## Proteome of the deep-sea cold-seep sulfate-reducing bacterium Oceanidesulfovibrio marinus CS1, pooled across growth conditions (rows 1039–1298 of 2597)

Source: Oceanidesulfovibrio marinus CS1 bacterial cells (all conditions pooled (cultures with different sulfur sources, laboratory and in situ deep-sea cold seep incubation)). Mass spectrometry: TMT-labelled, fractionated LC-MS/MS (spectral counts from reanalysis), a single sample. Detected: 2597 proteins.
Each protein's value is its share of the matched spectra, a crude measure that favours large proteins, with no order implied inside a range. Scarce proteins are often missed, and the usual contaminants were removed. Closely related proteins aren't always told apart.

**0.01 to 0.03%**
gene name	accession	description
A0A6P1ZJQ7	A0A6P1ZJQ7	ATP-grasp domain-containing protein
ahbD	A0ABX6NEY4	Heme b synthase
amrS	A0A6P1ZC42	AmmeMemoRadiSam system radical SAM enzyme
argC	A0A6P1ZKI7	N-acetyl-gamma-glutamyl-phosphate reductase
atpA	A0A6P1ZIM5	V-type ATP synthase alpha chain
cas5e	A0ABX6NCV5	Type I-E CRISPR-associated protein Cas5/CasD
cas6e	A0ABX6NEJ7	Type I-E CRISPR-associated protein Cas6/Cse3/CasE
cls	A0A6P1ZC37	Cardiolipin synthase
dnaE	A0A6M4XA19	DNA polymerase III subunit alpha
dnaG	A0A6P1ZJV9	DNA primase
DQK91_00015	A0A6P1ZP61	YjbQ family protein
DQK91_00245	A0A6P1ZPE2	Heterodisulfide reductase subunit E
DQK91_00315	A0A6P1ZKV1	Flagellar hook-associated protein 2
DQK91_00390	A0A6P1ZPJ3	Cyclic nucleotide-binding domain-containing protein
DQK91_00455	A0A6M4XB28	Cofactor-independent phosphoglycerate mutase
DQK91_00555	A0A6P1ZM88	NifU family protein
DQK91_00595	A0A6P1ZPM8	Hsp20/alpha crystallin family protein
DQK91_00650	A0A6P1ZPL1	Uncharacterized protein
DQK91_00735	A0A6P1ZMG8	EAL domain-containing protein
DQK91_00740	A0A6P1ZPL4	Response regulator
DQK91_01660	A0A6P1ZLI4	AAA family ATPase
DQK91_01735	A0A6P1ZQ80	PilZ domain-containing protein
DQK91_01770	A0A6P1ZN03	RrF2 family transcriptional regulator
DQK91_02065	A0A6P1ZQF5	Flagellar hook protein FlgE
DQK91_02320	A0A6P1ZQN0	Heterodisulfide reductase subunit E
DQK91_03075	A0A6P1ZKP8	Histidine kinase
DQK91_03100	A0A6P1ZKP9	SPOR domain-containing protein
DQK91_03165	A0A6P1ZJ13	Acyl-CoA thioesterase
DQK91_03305	A0A6P1ZMQ7	histidine kinase
DQK91_03420	A0A6P1ZJK1	Uncharacterized protein
DQK91_03440	A0A6P1ZK96	Na(+)/H(+) antiporter subunit D
DQK91_03465	A0A6P1ZMU3	4Fe-4S dicluster domain-containing protein
DQK91_03555	A0A6P1ZKB6	Glycosyltransferase
DQK91_03700	A0A6P1ZKZ7	Universal stress protein
DQK91_03775	A0A6P1ZLZ5	HIT family protein
DQK91_03920	A0A6P1ZNF6	Uncharacterized protein
DQK91_03930	A0A6P1ZP91	Sulfurtransferase
DQK91_04155	A0A6P1ZKM7	Nodulation protein NfeD
DQK91_04625	A0A6P1ZJQ1	Polymer-forming cytoskeletal protein
DQK91_05480	A0A6P1ZP06	Class I SAM-dependent methyltransferase
DQK91_05600	A0A6P1ZHT1	CsbD family protein
DQK91_06195	A0A6P1ZLD1	Outer membrane lipoprotein carrier protein LolA
DQK91_06585	A0A6P1ZI98	Adhesin
DQK91_06600	A0A6P1ZIG8	Spore protein YkvP/CgeB glycosyl transferase-like domain-containing protein
DQK91_06705	A0A6P1ZII6	PpiC domain-containing protein
DQK91_06815	A0A6P1ZIL1	DNA-binding protein
DQK91_07090	A0A6P1ZK76	Protein phosphatase CheZ
DQK91_07265	A0A6P1ZIT4	TlpA family protein disulfide reductase
DQK91_07725	A0A6P1ZKL2	SAM-dependent methyltransferase
DQK91_07975	A0A6P1ZK88	Fe-S oxidoreductase
DQK91_08180	A0A6P1ZHA0	Cytokinin riboside 5'-monophosphate phosphoribohydrolase
DQK91_08475	A0A6P1ZIV0	Pyridoxal phosphate-dependent aminotransferase
DQK91_08480	A0A6P1ZIH5	N-acetyltransferase domain-containing protein
DQK91_08495	A0A6P1ZHG2	PAS domain S-box-containing protein/diguanylate cyclase (GGDEF) domain-containing protein
DQK91_08920	A0A6P1ZHP5	NADH-quinone oxidoreductase subunit L
DQK91_09010	A0A6P1ZJ55	Probable transcriptional regulatory protein DQK91_09010
DQK91_09165	A0A6P1ZGG4	ABC transporter ATP-binding protein
DQK91_09210	A0A6P1ZHI6	Chromosome partitioning protein ParA
DQK91_09285	A0A6P1ZJG3	Polymer-forming cytoskeletal protein
DQK91_10065	A0A6P1ZGU5	Multidrug efflux pump subunit AcrB
DQK91_10150	A0A6P1ZKY6	TatD family deoxyribonuclease
DQK91_10205	A0A6P1ZHA8	DUF89 family protein
DQK91_10350	A0A6P1ZJ64	Aliphatic sulfonate ABC transporter
DQK91_10555	A0A6P1ZHB9	Universal stress protein
DQK91_11055	A0A6P1ZG62	NADH-quinone oxidoreductase subunit F
DQK91_11440	A0A6P1ZIK0	2-oxoacid:ferredoxin oxidoreductase subunit beta
DQK91_11445	A0A6P1ZJ53	2-oxoacid:acceptor oxidoreductase subunit alpha
DQK91_11455	A0A6P1ZG75	Cytoskeleton protein RodZ-like C-terminal domain-containing protein
DQK91_11490	A0A6P1ZIK8	Lipoprotein
DQK91_11510	A0A6P1ZGQ4	DUF1722 domain-containing protein
DQK91_11705	A0A6P1ZIP4	Protein-disulfide reductase
DQK91_11865	A0A6M4X4V8	GNAT family acetyltransferase
DQK91_11950	A0A6P1ZFG6	Nitroreductase
DQK91_11975	A0A6P1ZIA5	Histidine phosphatase family protein
DQK91_12025	A0A6P1ZIB3	phosphoglycolate phosphatase
DQK91_12535	A0A6P1ZIP2	GAK system ATP-grasp enzyme
DQK91_13005	A0A6P1ZEP0	ABC transporter ATP-binding protein
DQK91_13255	A0A6P1ZG23	Uncharacterized protein
DQK91_13275	A0A6P1ZF66	Flagellar motor protein MotB
DQK91_13300	A0A6P1ZIF1	Uncharacterized protein
DQK91_13315	A0A6P1ZG25	NAD(P)/FAD-dependent oxidoreductase
DQK91_13530	A0A6P1ZIB0	Hsp20/alpha crystallin family protein
DQK91_13675	A0A6P1ZGS9	ABC transporter ATP-binding protein
DQK91_13795	A0A6P1ZFC5	HD domain-containing protein
DQK91_13810	A0A6P1ZEG9	PAS domain S-box-containing protein/diguanylate cyclase (GGDEF) domain-containing protein
DQK91_13835	A0A6P1ZE94	Uncharacterized protein
DQK91_14225	A0A6P1ZHX9	histidine kinase
DQK91_14245	A0A6P1ZEN1	Uncharacterized protein
DQK91_14255	A0A6P1ZE90	RNA-binding protein
DQK91_14595	A0A6P1ZHZ6	Uncharacterized protein
DQK91_14755	A0A6P1ZEX8	Response regulator
DQK91_14840	A0A6P1ZHK3	Cytidine deaminase
DQK91_14970	A0A6P1ZE65	Thiamine-binding protein
DQK91_14980	A0A6P1ZDQ2	PilT/PilU family type 4a pilus ATPase
DQK91_15045	A0A6P1ZED9	Methyltransferase
DQK91_15110	A0A6P1ZEE7	PhoH-like protein
DQK91_15295	A0A6P1ZD28	C-terminal binding protein
DQK91_15410	A0A6P1ZFV4	Universal stress protein
DQK91_15650	A0A6P1ZEJ5	Ldh family oxidoreductase
DQK91_15660	A0A6P1ZDI2	Alkylhydroperoxidase family enzyme, contains CxxC motif
DQK91_16015	A0A6P1ZCQ9	Uncharacterized protein
DQK91_16350	A0A6P1ZER2	PAS domain S-box protein
DQK91_16420	A0A6P1ZD12	Cyclophilin-like domain-containing protein
DQK91_16445	A0A6P1ZD54	Carboxymuconolactone decarboxylase
DQK91_16800	A0A6P1ZE29	DeoR family transcriptional regulator
DQK91_17055	A0A6P1ZGW7	UPF0182 protein DQK91_17055
DQK91_17060	A0A6P1ZDQ9	Uncharacterized protein
DQK91_17260	A0A6P1ZC21	Fis family transcriptional regulator
DQK91_17355	A0A6P1ZGE3	Menaquinol oxidoreductase
DQK91_17425	A0A6P1ZC54	PLP-dependent aminotransferase family protein
DQK91_17445	A0A6P1ZFY4	Ferric uptake regulation protein
DQK91_17495	A0A6P1ZDG4	N-acetylneuraminate synthase
DQK91_17600	A0A6P1ZC84	Universal stress protein
DQK91_17690	A0A6P1ZDE1	Anti-sigma factor antagonist
DQK91_17700	A0A6P1ZCB4	PilZ domain-containing protein
DQK91_18030	A0A6P1ZBV3	Alpha/beta hydrolase
DQK91_18100	A0A6P1ZBV2	Glycerol dehydrogenase
DQK91_19225	A0A6P1ZBD2	Putative glutamine transport system permease protein GlnP
DQK91_19495	A0A6P1ZFC1	Fumarate reductase iron-sulfur subunit
DQK91_19820	A0A6P1ZEI1	histidine kinase
DQK91_19885	A0A6P1ZC20	Penicillin-binding protein 1A
DQK91_19930	A0A6P1ZEJ7	Sulfide/dihydroorotate dehydrogenase-like FAD/NAD-binding protein
DQK91_19960	A0A6P1ZAX1	DUF814 domain-containing protein
DQK91_19970	A0A6P1ZDE5	Tetratricopeptide repeat protein
DQK91_19975	A0A6P1ZBJ6	Uncharacterized protein
DQK91_20040	A0A6P1ZEX1	histidine kinase
DQK91_20045	A0A6P1ZBU1	Alcohol dehydrogenase
DQK91_20205	A0A6P1ZBE6	Flavodoxin family protein
DQK91_20840	A0A6P1ZDY4	MinD/ParA family protein
DQK91_21210	A0A6P1ZC69	DNA ligase
DQK91_21235	A0A6P1ZBU5	Probable membrane transporter protein
DQK91_21305	A0A6P1Z9X6	DNA-binding protein
DQK91_21470	A0A6P1ZEA9	Rubrerythrin
E8L03_00110	A0ABX6N9Z9	Bax inhibitor-1/YccA family protein
E8L03_00260	A0ABX6NA22	MoxR family ATPase
E8L03_00650	A0ABX6NAA5	Radical SAM protein
E8L03_00915	A0ABX6NCU5	DctP family TRAP transporter solute-binding subunit
E8L03_00970	A0ABX6NAG5	Extracellular solute-binding protein
E8L03_01165	A0ABX6NBR4	Glycosyltransferase family 2 protein
E8L03_01795	A0ABX6NBW3	Gfo/Idh/MocA family oxidoreductase
E8L03_01885	A0ABX6NAY9	Winged helix-turn-helix domain-containing protein
E8L03_01905	A0ABX6NAZ2	NADH dehydrogenase FAD-containing subunit
E8L03_02030	A0ABX6NDV6	Pyruvate ferredoxin oxidoreductase
E8L03_02165	A0ABX6NB38	OmpA family protein
E8L03_02250	A0ABX6NDI8	histidine kinase
E8L03_02355	A0ABX6NE17	Uncharacterized protein
E8L03_02390	A0ABX6NB77	Tetratricopeptide repeat protein
E8L03_02615	A0ABX6NE63	Uncharacterized protein
E8L03_02760	A0ABX6NBE6	Molybdopterin oxidoreductase
E8L03_03070	A0ABX6NBJ7	FAD-binding oxidoreductase
E8L03_03295	A0ABX6NBP6	DKNYY family protein
E8L03_03770	A0ABX6NES4	DNA translocase FtsK
E8L03_03940	A0ABX6NNF1	Replication-associated recombination protein A
E8L03_04205	A0ABX6NC54	SEL1-like repeat protein
E8L03_04210	A0ABX6NC53	precorrin-2 dehydrogenase
E8L03_05340	A0ABX6NF19	Type IV pilus assembly protein PilO
E8L03_05445	A0ABX6NCS3	Biotin attachment protein
E8L03_05480	A0ABX6NEC2	SPOR domain-containing protein
E8L03_05520	A0ABX6NCT7	TolC family protein
E8L03_06045	A0ABX6ND55	HD domain-containing protein
E8L03_06230	A0ABX6NKQ1	Uncharacterized protein
E8L03_06285	A0ABX6NE08	YbbR-like domain-containing protein
E8L03_06735	A0ABX6NFU8	Hydro-lyase
E8L03_07410	A0ABX6NDT7	Methyl-accepting chemotaxis protein
E8L03_07575	A0ABX6NKR7	Metal ABC transporter ATP-binding protein
E8L03_07695	A0ABX6NF14	STAS domain-containing protein
E8L03_08030	A0ABX6NE49	Sporulation related domain-containing protein
E8L03_08195	A0ABX6NE79	Peptidoglycan binding domain-containing protein
E8L03_08390	A0ABX6NFY7	SGNH hydrolase-type esterase domain-containing protein
E8L03_08530	A0ABX6NED9	DUF4189 domain-containing protein
E8L03_08585	A0ABX6NEF2	Rap1a immunity protein domain-containing protein
E8L03_08605	A0ABX6NEF4	BRCT domain-containing protein
E8L03_08860	A0ABX6NEK2	Twin-arginine translocation pathway signal protein
E8L03_09140	A0ABX6NFT6	AsmA family protein
E8L03_09370	A0ABX6NFY1	histidine kinase
E8L03_09475	A0ABX6NEW8	DUF362 domain-containing protein
E8L03_09485	A0ABX6NEX9	SDR family NAD(P)-dependent oxidoreductase
E8L03_09905	A0ABX6NF81	V/A-type H+-transporting ATPase subunit E
E8L03_10230	A0ABX6NGM3	Helix-turn-helix domain-containing protein
E8L03_10245	A0ABX6NHS4	Quinone oxidoreductase
E8L03_10370	A0ABX6NFD8	Uncharacterized protein
E8L03_10565	A0ABX6NIB1	PLP-dependent lyase/thiolase
E8L03_10705	A0ABX6NGG7	HDOD domain-containing protein
E8L03_11370	A0ABX6NGU4	Serine/threonine protein kinase
E8L03_11690	A0ABX6NG08	Iron ABC transporter substrate-binding protein
E8L03_12230	A0ABX6NJ37	Efflux RND transporter periplasmic adaptor subunit
E8L03_12235	A0ABX6NM54	4Fe-4S ferredoxin
E8L03_12515	A0ABX6NGE9	Spermidine synthase
E8L03_12545	A0ABX6NI22	Phosphoenolpyruvate synthase
E8L03_12655	A0ABX6NGH6	DUF2325 domain-containing protein
E8L03_12800	A0ABX6NGQ9	Linear amide C-N hydrolase
E8L03_13645	A0ABX6NGZ7	phosphoglycolate phosphatase
E8L03_14295	A0ABX6NK30	NAD-dependent epimerase
E8L03_14325	A0ABX6NII2	GAF domain-containing protein
E8L03_14345	A0ABX6NHB7	MCE family protein
E8L03_14360	A0ABX6NHC5	Fmu (Sun) domain-containing protein
E8L03_14675	A0ABX6NHJ4	Uncharacterized protein
E8L03_14920	A0ABX6NHS5	Uncharacterized protein
E8L03_15820	A0ABX6NI41	EAL domain-containing protein
E8L03_16205	A0ABX6NII4	EAL domain-containing protein
E8L03_16710	A0ABX6NIR4	histidine kinase
E8L03_17120	A0ABX6NIX3	Radical SAM protein
E8L03_17155	A0ABX6NLI8	OmpA-like domain-containing protein
E8L03_17335	A0ABX6NIU5	DUF362 domain-containing protein
E8L03_18035	A0ABX6NJF0	Uncharacterized protein
E8L03_18170	A0ABX6NJA6	HDOD domain-containing protein
E8L03_18210	A0ABX6NL32	Uncharacterized protein
E8L03_18275	A0ABX6NM95	Amine oxidase
E8L03_18760	A0ABX6NN02	Anaerobic glycerol-3-phosphate dehydrogenase subunit B
E8L03_19420	A0ABX6NL82	Uncharacterized protein
E8L03_19585	A0ABX6NK66	diguanylate cyclase
E8L03_19605	A0ABX6NJZ8	asparagine synthase (glutamine-hydrolyzing)
E8L03_19715	A0ABX6NK71	SnoaL-like domain-containing protein
E8L03_19740	A0ABX6NMS3	DUF1318 domain-containing protein
E8L03_19895	A0ABX6NLE7	Radical SAM protein
E8L03_19960	A0ABX6NLX7	ABC transporter substrate-binding protein
E8L03_20225	A0ABX6NLK0	Glycosyltransferase family 4 protein
E8L03_20245	A0ABX6NKB2	Potassium transporter KefB
E8L03_20360	A0ABX6NNC2	Uncharacterized protein
E8L03_20565	A0ABX6NN86	AMIN domain-containing protein
fcl	A0A6P1ZM25	GDP-L-fucose synthase
fliN	A0A6P1ZJV5	Flagellar motor switch protein FliN
fmt	A0A6P1ZLD5	Methionyl-tRNA formyltransferase
folE2	A0A6P1ZII9	GTP cyclohydrolase FolE2
gcvPA	A0A6P1ZF21	Probable glycine dehydrogenase (decarboxylating) subunit 1
gid	A0A6P1ZM75	Methylenetetrahydrofolate--tRNA-(uracil-5-)-methyltransferase TrmFO
glmU	A0ABX6NH48	Bifunctional protein GlmU
glyQ	A0A6P1ZJB0	Glycine--tRNA ligase alpha subunit
gmhA	A0A6P1ZGZ7	Phosphoheptose isomerase
gnd	A0A6P1ZBD4	Decarboxylating 6-phosphogluconate dehydrogenase
hflB	A0ABX6NJG0	ATP-dependent zinc metalloprotease FtsH
hisS	A0A6P1ZJQ9	Histidine--tRNA ligase
hypF	A0A6P1ZEI7	Carbamoyltransferase
infC	A0A6P1ZKN5	Translation initiation factor IF-3
ispH	A0ABX6NL49	4-hydroxy-3-methylbut-2-enyl diphosphate reductase
larC	A0ABX6NDQ7	Putative nickel insertion protein
moaC	A0A6P1ZH41	Cyclic pyranopterin monophosphate synthase
mqnD	A0ABX6NHB3	1,4-dihydroxy-6-naphtoate synthase
mtaD	A0A6P1ZIS1	5-methylthioadenosine/S-adenosylhomocysteine deaminase
nadC	A0A6P1ZIS7	nicotinate-nucleotide diphosphorylase (carboxylating)
nusG	A0A6P1ZHB7	Transcription termination/antitermination protein NusG
pal	A0A6P1ZKM3	Peptidoglycan-associated lipoprotein
pdxA	A0ABX6NCI3	4-hydroxythreonine-4-phosphate dehydrogenase PdxA
pdxJ	A0A6P1ZJU8	Pyridoxine 5'-phosphate synthase
pyrE	A0A6P1ZJH1	Orotate phosphoribosyltransferase
pyrR	A0A6P1ZJS2	Bifunctional protein PyrR
rfbD	A0A6P1ZIN2	dTDP-4-dehydrorhamnose reductase
rnc	A0ABX6NE23	Ribonuclease 3
rpiA	A0A6P1ZJU1	Ribose-5-phosphate isomerase A
rplN	A0A6P1ZDW1	Large ribosomal subunit protein uL14
rplX	A0A6P1ZGQ6	Large ribosomal subunit protein uL24
rpsJ	A0A6P1ZH05	Small ribosomal subunit protein uS10
rpsO	A0A6P1ZGZ9	Small ribosomal subunit protein uS15
ruvB	A0A6P1ZI36	Holliday junction branch migration complex subunit RuvB
thiM	A0ABX6NDC2	Hydroxyethylthiazole kinase
thyX	A0A6P1ZKV8	Flavin-dependent thymidylate synthase
tmk	A0ABX6NF78	Thymidylate kinase
trmD	A0ABX6NHV9	tRNA (guanine-N(1)-)-methyltransferase
truB	A0A6P1ZH10	tRNA pseudouridine synthase B
yedF	A0ABX6NBY2	Sulfurtransferase-like selenium metabolism protein YedF